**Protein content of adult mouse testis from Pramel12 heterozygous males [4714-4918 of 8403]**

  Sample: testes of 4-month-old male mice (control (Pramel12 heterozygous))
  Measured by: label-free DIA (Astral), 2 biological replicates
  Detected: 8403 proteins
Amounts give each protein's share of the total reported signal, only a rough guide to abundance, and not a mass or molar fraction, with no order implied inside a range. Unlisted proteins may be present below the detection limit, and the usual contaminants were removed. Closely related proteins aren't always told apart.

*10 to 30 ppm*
  ATP-binding cassette sub-family C member 12 (Abcc12) [Q80WJ6]
  ATP-binding cassette sub-family D member 1 (Abcd1) [P48410]
  N-acyl-aromatic-L-amino acid amidohydrolase (carboxylate-forming) (Acy3) [Q91XE4]
  Disintegrin and metalloproteinase domain-containing protein 26A (Adam26a) [Q9R158]
  Aftiphilin (Aftph) [Q80WT5]
  Activator of 90 kDa heat shock protein ATPase homolog 2 (Ahsa2) [Q8N9S3]
  Chitobiosyldiphosphodolichol beta-mannosyltransferase (Alg1) [Q921Q3]
  AP-5 complex subunit zeta-1 (Ap5z1) [Q3U829]
  Apolipoprotein C-I (Apoc1) [P34928]
  AT-rich interactive domain-containing protein 1A (Arid1a) [A2BH40]
  LisH domain-containing protein ARMC9 (Armc9) [Q9D2I5]
  Beta-arrestin-1 (Arrb1) [Q8BWG8]
  Arrestin domain-containing protein 5 (Arrdc5) [Q497K5]
  Autophagy protein 5 (Atg5) [Q99J83]
  BBSome complex member BBS1 (Bbs1) [Q3V3N7]
  Bcl-2-like protein 13 (Bcl2l13) [P59017]
  B-cell CLL/lymphoma 7 protein family member B (Bcl7b) [Q921K9]
  Ribosome biogenesis protein BOP1 (Bop1) [P97452]
  Bromodomain-containing protein 1 (Brd1) [G5E8P1]
  Breast cancer metastasis-suppressor 1 homolog (Brms1) [Q99N20]
  Complement C5 (C5) [P06684]
  Calpain-1 catalytic subunit (Capn1) [O35350]
  Probable cysteine--tRNA ligase, mitochondrial (Cars2) [Q8BYM8]
  Caspase-3 (Casp3) [P70677]
  Cation channel sperm-associated auxiliary subunit delta (Catsperd) [E9Q9F6]
  Uncharacterized protein C2orf81 homolog (CB081_MOUSE) [Q9DAQ4]
  Coiled-coil domain-containing protein 22 (Ccdc22) [Q9JIG7]
  Cell division cycle protein 16 homolog (Cdc16) [Q8R349]
  Cell division cycle protein 20 homolog (Cdc20) [Q9JJ66]
  Cell division cycle protein 23 homolog (Cdc23) [Q8BGZ4]
  Pre-mRNA-processing factor 17 (Cdc40) [Q9DC48]
  Phosphatidate cytidylyltransferase 2 (Cds2) [Q99L43]
  Choline/ethanolaminephosphotransferase 1 (Cept1) [Q8BGS7]
  Ceramide transfer protein (Cert1) [Q9EQG9]
  Cilia- and flagella-associated protein 77 (Cfap77) [A0A087WRI3]
  Cholesin (Chlsn) [Q9CXL3]
  Protein CIP2A (Cip2a) [Q8BWY9]
  Uncharacterized protein C11orf91 homolog (CK091_MOUSE) [Q9D1Z2]
  Cytoskeleton-associated protein 2 (Ckap2) [Q3V1H1]
  Calponin-3 (Cnn3) [Q9DAW9]
  Protein canopy homolog 4 (Cnpy4) [Q8BQ47]
  Coordinator of PRMT5 and differentiation stimulator (Coprs) [Q9CQ13]
  Cyclic AMP-responsive element-binding protein 1 (Creb1) [Q01147]
  CTP synthase 2 (Ctps2) [P70303]
  Dipeptidyl peptidase 1 (Ctsc) [P97821]
  Spliceosome-associated protein CWC27 homolog (Cwc27) [Q3TKY6]
  Cytochrome b-245 chaperone 1 (Cybc1) [Q3TYS2]
  Disabled homolog 2-interacting protein (Dab2ip) [Q3UHC7]
  Dystroglycan 1 (Dag1) [Q62165]
  mRNA-decapping enzyme 1A (Dcp1a) [Q91YD3]
  DENN domain-containing protein 10 (Dennd10) [Q9D8N2]
  Desumoylating isopeptidase 1 (Desi1) [Q9CQT7]
  ATP-dependent DNA/RNA helicase DHX36 (Dhx36) [Q8VHK9]
  ATP-dependent RNA helicase DHX58 (Dhx58) [Q99J87]
  Endoribonuclease Dicer (Dicer1) [Q8R418]
  DNA methyltransferase 1-associated protein 1 (Dmap1) [Q9JI44]
  Dynein axonemal assembly factor 4 (Dnaaf4) [Q8R368]
  DnaJ homolog subfamily C member 25 (Dnajc25) [A2ALW5]
  Dolichyldiphosphatase 1 (Dolpp1) [Q9JMF7]
  tRNA-dihydrouridine(20a/20b) synthase [NAD(P)+]-like (Dus4l) [Q32M08]
  Dynein light chain Tctex-type 3 (Dynlt3) [P56387]
  Cilium assembly protein DZIP1 (Dzip1) [Q8BMD2]
  EEF1A lysine methyltransferase 1 (Eef1akmt1) [Q9CY45]
  Beta-enolase (Eno3) [P21550]
  DNA repair endonuclease XPF (Ercc4) [Q9QZD4]
  Exocyst complex component 3 (Exoc3) [Q6KAR6]
  Glycosaminoglycan xylosylkinase (Fam20b) [Q8VCS3]
  Protein FAM221B (Fam221b) [Q8C627]
  Protein FAM234A (Fam234a) [Q8C0Z1]
  Protein FAM3C (Fam3c) [Q91VU0]
  Peptidyl-prolyl cis-trans isomerase FKBP10 (Fkbp10) [Q61576]
  Peptidyl-prolyl cis-trans isomerase FKBP14 (Fkbp14) [P59024]
  Frataxin, mitochondrial (Fxn) [O35943]
  Growth arrest-specific protein 7 (Gas7) [Q60780]
  1,4-alpha-glucan-branching enzyme (Gbe1) [Q9D6Y9]
  Guided entry of tail-anchored proteins factor 1 (Get1) [Q8K0D7]
  Gametogenetin-binding protein 1 (Ggnbp1) [Q6K1E7]
  Guanine nucleotide-binding protein G(i) subunit alpha-1 (Gnai1) [B2RSH2]
  Integral membrane protein GPR180 (Gpr180) [Q8BPS4]
  Protein Aster-B (Gramd1b) [Q80TI0]
  G-rich sequence factor 1 (Grsf1) [Q8C5Q4]
  General transcription factor IIH subunit 5 (Gtf2h5) [Q8K2X8]
  G2 and S phase-expressed protein 1 (Gtse1) [Q8R080]
  Heat shock 70 kDa protein 13 (Hspa13) [Q8BM72]
  Ig heavy chain V region 6.96 (HVM57_MOUSE) [P18528]
  Immunoglobulin-binding protein 1 (Igbp1) [Q61249]
  Immunoglobulin superfamily member 8 (Igsf8) [Q8R366]
  Integrator complex subunit 14 (Ints14) [Q8R3P6]
  Integrator complex subunit 3 (Ints3) [Q7TPD0]
  IQ domain-containing protein E (Iqce) [Q6PCQ0]
  Iron-sulfur cluster assembly 2 homolog, mitochondrial (Isca2) [Q9DCB8]
  Integrin alpha-1 (Itga1) [Q3V3R4]
  Bifunctional arginine demethylase and lysyl-hydroxylase JMJD6 (Jmjd6) [Q9ERI5]
  Transcription factor JunD (Jund) [P15066]
  KN motif and ankyrin repeat domain-containing protein 3 (Kank3) [Q9Z1P7]
  Kinesin-like protein KIF21A (Kif21a) [Q9QXL2]
  Krueppel-like factor 10 (Klf10) [O89091]
  Importin subunit alpha-5 (Kpna1) [Q60960]
  Protein KTI12 homolog (Kti12) [Q9D1R2]
  Protein lin-9 homolog (Lin9) [Q8C735]
  Acyl-CoA:lysophosphatidylglycerol acyltransferase 1 (Lpgat1) [Q91YX5]
  Mitogen-activated protein kinase kinase kinase kinase 5 (Map4k5) [Q8BPM2]
  RNA N(6)-adenosine-methyltransferase METTL16 (Mettl16) [Q9CQG2]
  Alpha-1,6-mannosyl-glycoprotein 2-beta-N-acetylglucosaminyltransferase (Mgat2) [Q921V5]
  Calcium uptake protein 1, mitochondrial (Micu1) [Q8VCX5]
  Large ribosomal subunit protein uL18m (Mrpl18) [Q9CQL5]
  Large ribosomal subunit protein uL4m (Mrpl4) [Q9DCU6]
  Large ribosomal subunit protein mL44 (Mrpl44) [Q9CY73]
  Small ribosomal subunit protein uS2m (Mrps2) [Q924T2]
  Small ribosomal subunit protein mS25 (Mrps25) [Q9D125]
  Methylsterol monooxygenase 1 (Msmo1) [Q9CRA4]
  Bifunctional methylenetetrahydrofolate dehydrogenase/cyclohydrolase, mitochondrial (Mthfd2) [P18155]
  Methenyltetrahydrofolate synthase domain-containing protein (Mthfsd) [Q3URQ7]
  Translation initiation factor IF-2, mitochondrial (Mtif2) [Q91YJ5]
  N-alpha-acetyltransferase 20 (Naa20) [P61600]
  Ninein-like protein (Ninl) [Q6ZQ12]
  Protein NipSnap homolog 1 (Nipsnap1) [O55125]
  Nischarin (Nisch) [Q80TM9]
  Protein Njmu-R1 (NJMU_MOUSE) [Q9CYI0]
  28S rRNA (cytosine-C(5))-methyltransferase (Nop2) [Q922K7]
  NPC intracellular cholesterol transporter 1 (Npc1) [O35604]
  Sperm head and tail associated protein (Nsun4) [C4P6S0]
  NudC domain-containing protein 2 (Nudcd2) [Q9CQ48]
  Nuclear protein 2 (Nupr2) [Q497P3]
  Serine/threonine-protein kinase PAK 1 (Pak1) [O88643]
  Pantothenate kinase 1 (Pank1) [Q8K4K6]
  Presenilin-associated rhomboid-like protein, mitochondrial (Parl) [Q5XJY4]
  Protein polybromo-1 (Pbrm1) [Q8BSQ9]
  Pericentrin (Pcnt) [P48725]
  Acyltransferase PGAP2 (Pgap2) [Q3TQR0]
  Phagosome assembly factor 1 (Phaf1) [Q922R1]
  5-phosphohydroxy-L-lysine phospho-lyase (Phykpl) [Q8R1K4]
  Phosphatidylinositol 5-phosphate 4-kinase type-2 beta (Pip4k2b) [Q80XI4]
  Pirin (Pir) [Q9D711]
  Pleckstrin homology domain-containing family F member 1 (Plekhf1) [Q3TB82]
  Arginine/serine-rich protein PNISR (Pnisr) [A2AJT4]
  Probable thioesterase PNKD (Pnkd) [Q69ZP3]
  POM121-like protein 2 (Pom121l2) [Q5SW25]
  Periphilin-1 (Pphln1) [Q8K2H1]
  Inositol hexakisphosphate and diphosphoinositol-pentakisphosphate kinase 2 (Ppip5k2) [Q6ZQB6]
  Protoporphyrinogen oxidase (Ppox) [P51175]
  Vitamin K-dependent protein S (Pros1) [Q08761]
  Pre-mRNA-processing factor 39 (Prpf39) [Q8K2Z2]
  Proteasome assembly chaperone 3 (Psmg3) [Q9CZH3]
  Peroxisomal membrane protein 4 (Pxmp4) [Q9JJW0]
  Sulfhydryl oxidase 2 (Qsox2) [Q3TMX7]
  Rab11 family-interacting protein 3 (Rab11fip3) [Q8CHD8]
  Rab11 family-interacting protein 5 (Rab11fip5) [Q8R361]
  Ras-related protein Rab-36 (Rab36) [Q8CAM5]
  RalA-binding protein 1 (Ralbp1) [Q62172]
  2-iminobutanoate/2-iminopropanoate deaminase (Rida) [P52760]
  RAB7A-interacting MON1-CCZ1 complex subunit 1 (Rimoc1) [Q8BR90]
  Regulatory solute carrier protein family 1 member 1 (Rsc1a1) [Q9ER99]
  Arginine/serine-rich coiled-coil protein 2 (Rsrc2) [A2RTL5]
  RUN and FYVE domain-containing protein 1 (Rufy1) [Q8BIJ7]
  Splicing factor, arginine/serine-rich 19 (Scaf1) [Q5U4C3]
  Protein SCO1 homolog, mitochondrial (Sco1) [Q5SUC9]
  Syndecan-4 (Sdc4) [O35988]
  Selenoprotein W (Selenow) [P63300]
  Heparin cofactor 2 (Serpind1) [P49182]
  NAD-dependent protein deacylase sirtuin-5, mitochondrial (Sirt5) [Q8K2C6]
  Kidney mitochondrial carrier protein 1 (Slc25a30) [Q9CR58]
  Long-chain fatty acid transport protein 4 (Slc27a4) [Q91VE0]
  Cationic amino acid transporter 4 (Slc7a4) [Q8BLQ7]
  Single-pass membrane and coiled-coil domain-containing protein 2 (Smco2) [Q9DA21]
  Small integral membrane protein 14 (Smim14) [Q91VT8]
  Vacuolar-sorting protein SNF8 (Snf8) [Q9CZ28]
  Snurportin-1 (Snupn) [Q80W37]
  Sperm-associated antigen 7 (Spag7) [Q7TNE3]
  Serine palmitoyltransferase 2 (Sptlc2) [P97363]
  SLIT-ROBO Rho GTPase-activating protein 2 (Srgap2) [Q91Z67]
  CST complex subunit STN1 (Stn1) [Q8K2X3]
  Transcription initiation factor TFIID subunit 2 (Taf2) [Q8C176]
  Transmembrane anterior posterior transformation protein 1 (Tapt1) [Q4VBD2]
  Transducin beta-like protein 3 (Tbl3) [Q8C4J7]
  Dynein regulatory complex subunit 5 (Tcte1) [A6H639]
  Tectonic-2 (Tctn2) [Q2MV57]
  Telomere length regulation protein TEL2 homolog (Telo2) [Q9DC40]
  Dual specificity testis-specific protein kinase 1 (Tesk1) [O70146]
  Testis-expressed protein 44 (Tex44) [Q9DA60]
  Mitochondrial import inner membrane translocase subunit Tim8 A (Timm8a1) [Q9WVA2]
  TLC domain-containing protein 4 (Tlcd4) [Q8CGF5]
  Transmembrane protein 120A (Tmem120a) [Q8C1E7]
  Transmembrane protein 222 (Tmem222) [Q8BVA2]
  Traf2 and NCK-interacting protein kinase (Tnik) [P83510]
  Torsin-1A (Tor1a) [Q9ER39]
  Torsin-1A-interacting protein 2 (Tor1aip2) [Q8BYU6]
  Trophoblast glycoprotein-like (Tpbgl) [Q8C013]
  Tubulin polyglutamylase complex subunit 1 (Tpgs1) [Q99MS8]
  E3 ubiquitin/ISG15 ligase TRIM25 (Trim25) [Q61510]
  E3 ubiquitin-protein ligase TRIM33 (Trim33) [Q99PP7]
  tRNA (adenine(58)-N(1))-methyltransferase catalytic subunit TRMT61A (Trmt61a) [Q80XC2]
  Tetratricopeptide repeat protein 39C (Ttc39c) [Q8VE09]
  Gamma-tubulin complex component 2 (Tubgcp2) [Q921G8]
  Ubiquitin-associated protein 2 (Ubap2) [Q91VX2]
  Protein unc-80 homolog (Unc80) [Q8BLN6]
  Vesicle-associated membrane protein 8 (Vamp8) [O70404]
  Integrator complex assembly factor WDR73 (Wdr73) [Q9CWR1]
  Protein Wiz (Wiz) [O88286]
  Tyrosine--tRNA ligase, mitochondrial (Yars2) [Q8BYL4]
  YEATS domain-containing protein 4 (Yeats4) [Q9CR11]
  Zinc finger CCCH domain-containing protein 4 (Zc3h4) [Q6ZPZ3]
  Zinc finger FYVE domain-containing protein 16 (Zfyve16) [Q80U44]
  Zinc finger MYM-type protein 2 (Zmym2) [Q9CU65]
  Zinc finger MYND domain-containing protein 15 (Zmynd15) [Q8C0R7]